Title: MRPS30 (39S ribosomal protein S30, mitochondrial), Sus scrofa

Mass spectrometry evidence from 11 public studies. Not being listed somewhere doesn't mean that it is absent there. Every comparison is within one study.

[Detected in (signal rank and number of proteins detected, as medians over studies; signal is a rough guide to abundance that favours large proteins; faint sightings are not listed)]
• anterior pituitary cells	#1000 of 6400 (1 study)
• duodenum	#920 of 3500 (1 study)
• cecum	#1100 of 3500 (1 study)
• skeletal muscle	#1400 of 3000 (1 study)
• pancreatic ductal organoids	#2900 of 8300 (1 study)
• ileum	#1900 of 3300 (1 study)
• granulosa cells	#2100 of 3700 (2 studies, 1900 to 2300)
• pancreas	#3200 of 6500 (2 studies, 2600 to 3800)
• pituitary gland	#3400 of 6400 (1 study)
• liver	#3300 of 5600 (1 study)
• longissimus dorsi muscle	#3500 of 5100 (1 study)

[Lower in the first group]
• 6 months vs 0 months old, small-body Lijiang pigs [longissimus dorsi muscle of small-body Lijiang pigs]: 2-fold (n=3)